== Oryza sativa Os02g0121300 (Peptidyl-prolyl cis-trans isomerase) [Q6ZH98] ==

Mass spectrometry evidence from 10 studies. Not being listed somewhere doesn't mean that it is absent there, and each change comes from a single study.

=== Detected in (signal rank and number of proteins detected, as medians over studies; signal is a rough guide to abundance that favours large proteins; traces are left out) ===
• seedling: rank 27 of 4200 (1 study)
• leaf (Oryza sativa with Schizotetranychus oryzae): rank 16 of 510 (1 study)
• shoot (Oryza sativa with Rhizoctonia solani): rank 50 of 4300 (1 study)
• shoot: rank 62 of 4300 (1 study)
• cultured cells: rank 53 of 1900 (1 study)
• leaf: rank 150 of 6800 (6 studies, 26 to 400)
• seed: rank 220 of 6000 (1 study)

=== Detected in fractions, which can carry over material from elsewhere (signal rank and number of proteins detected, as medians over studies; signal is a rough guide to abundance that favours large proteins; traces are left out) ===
• shoot, extracellular vesicles: rank 72 of 3900 (1 study)
• shoot, extracellular vesicles (Oryza sativa with Rhizoctonia solani): rank 85 of 3300 (1 study)
• mature grain, starch granules: rank 60 of 1200 (1 study)

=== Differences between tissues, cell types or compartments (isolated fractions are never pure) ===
• Oryza sativa; seed vs leaf: 1.6× lower (n=3)